**Sus scrofa Beta-sarcoglycan (SGCB) [A0A8W4F6I6]**

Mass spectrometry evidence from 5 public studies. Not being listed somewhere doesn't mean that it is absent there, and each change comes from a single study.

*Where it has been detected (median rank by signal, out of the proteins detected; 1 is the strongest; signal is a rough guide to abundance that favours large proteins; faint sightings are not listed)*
heart  rank 560 of 2400 (1 study)
left atrium  rank 830 of 5200 (1 study)
right atrium  rank 860 of 5200 (1 study)
left ventricle  rank 860 of 5000 (1 study)
right ventricle  rank 900 of 5000 (1 study)
longissimus dorsi muscle  rank 1400 of 5100 (1 study)
fermented sausage (Sus scrofa with Lactococcus lactis)  rank 890 of 1900 (1 study)
skeletal muscle  rank 1700 of 3000 (1 study)

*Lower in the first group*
skeletal muscle (tibialis cranialis) of 3.5-month-old pigs; Duchenne muscular dystrophy model (DMD exon 52 deletion) vs wild type: 3.8-fold (n=3)